Gpc1 Glypican-1 in Rattus norvegicus

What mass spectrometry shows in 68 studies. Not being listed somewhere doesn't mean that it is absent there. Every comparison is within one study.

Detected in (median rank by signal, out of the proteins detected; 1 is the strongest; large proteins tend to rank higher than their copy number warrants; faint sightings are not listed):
RCS cells	rank 420 of 3400 (1 study)
bone marrow mesenchymal stromal cells	rank 860 of 7300 (1 study)
C6 cells	rank 380 of 1300 (1 study)
left ventricle	rank 800 of 5400 (1 study)
atrial cardiomyocytes	rank 750 of 4400 (1 study)
right ventricle	rank 720 of 3200 (2 studies, 520 to 920)
cerebrospinal fluid	rank 440 of 990 (1 study)
cortical neurons	rank 990 of 4700 (1 study)
heart ventricle	rank 680 of 2100 (1 study)
heart	rank 840 of 3100 (12 studies, middle half 740 to 1100)
left atrium	rank 1200 of 5600 (1 study)
cardiomyocytes	rank 950 of 3500 (4 studies, 390 to 1700)
urine	rank 700 of 1900 (1 study)
right atrium	rank 1200 of 5700 (1 study)
heart left ventricle	rank 1100 of 3300 (4 studies, 860 to 1200)
hippocampus	rank 1400 of 4400 (9 studies, middle half 1200 to 1500)
muscle	rank 810 of 1400 (1 study)
cardiomyocyte-neuron co-culture	rank 1100 of 2500 (1 study)
spinal cord	rank 2000 of 6200 (3 studies, 1700 to 2900)
cardiac fibroblasts	rank 1400 of 2800 (1 study)
heart primordium	rank 2200 of 7200 (1 study)
frontal cortex	rank 2000 of 5800 (2 studies, 2000 to 2100)
cerebellum molecular layer	rank 2000 of 5100 (1 study)
medial amygdala	rank 1900 of 4500 (1 study)
neocortex	rank 1600 of 3300 (1 study)
cerebellar white matter	rank 2000 of 4900 (1 study)
brain	rank 1700 of 3600 (4 studies, 1200 to 2500)
cochlea	rank 1400 of 2000 (1 study)
medial prefrontal cortex	rank 2100 of 4500 (1 study)
lateral septum	rank 2000 of 3800 (1 study)
primitive heart tube	rank 2700 of 7100 (1 study)
nucleus accumbens	rank 2600 of 5900 (2 studies, 1900 to 3200)
neurointermediate lobe of pituitary	rank 3000 of 7400 (2 studies, 2700 to 3300)
cerebral cortex	rank 2500 of 3900 (1 study)
trigeminal ganglion	rank 2900 of 4800 (1 study)
glomerulus	rank 3500 of 6200 (1 study)
cultured neuronal cells	rank 3900 of 6300 (1 study)

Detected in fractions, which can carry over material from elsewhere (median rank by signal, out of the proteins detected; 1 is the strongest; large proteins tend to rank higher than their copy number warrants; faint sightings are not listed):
L6 myoblasts, membranes	rank 65 of 6200 (1 study)
C6 cells, culture medium	rank 47 of 630 (1 study)
cortical neurons, cell surface	rank 73 of 830 (1 study)
cultured neuronal cells, culture medium	rank 310 of 2900 (1 study)
neonatal ventricular myocytes, culture medium	rank 150 of 620 (1 study)
PC12 cells, culture medium	rank 430 of 1900 (1 study)
right ventricle, mitochondria	rank 530 of 2500 (1 study)
hippocampus, synaptosomes	rank 570 of 2100 (1 study)
frontal cortex, synaptosomes	rank 1500 of 6700 (1 study)

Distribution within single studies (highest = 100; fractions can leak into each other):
left ventricle 100, right ventricle 77, left atrium 54, right atrium 47

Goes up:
3D spheroid culture vs 2D monolayer culture [primary cells from DMBA-induced mammary tumours of female Wistar rats, expanded in culture]: 3-fold (n=5)
Torin1 vs untreated, wild type [rat RCS chondrosarcoma cells]: 1.6-fold (n=4)
Torin1 vs untreated, Fam134a knockout [rat RCS chondrosarcoma cells]: 1.6-fold (n=4)

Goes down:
100 µM proprotein convertase inhibitor vs DMSO [serum-free culture medium of rat C6 glioma cells]: 2.6-fold (n=3)
NHE6 knockout vs wild type [hippocampus of 8.5-month-old male rats]: 1.4-fold (n=7)
3 days of differentiation vs undifferentiated myoblasts [membrane-enriched fraction of rat L6 myoblast cell line differentiated into myotubes]: 1.5-fold (n=3)
7-day myotubes vs undifferentiated myoblasts [membrane-enriched fraction of rat L6 myoblast cell line differentiated into myotubes]: 1.5-fold (n=3)
Tbx18 transduction vs GFP transduction [neonatal rat ventricular myocytes in culture]: 1.3-fold (n=5)

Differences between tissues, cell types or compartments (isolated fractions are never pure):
left atrium vs left ventricle [heart tissue of rats]: 1.9-fold lower (n=3)
right atrium vs right ventricle [heart tissue of rats]: 1.6-fold lower (n=3)
skeletal muscle vs heart [Rattus norvegicus]: 3.2-fold lower (n=8, technical repeats)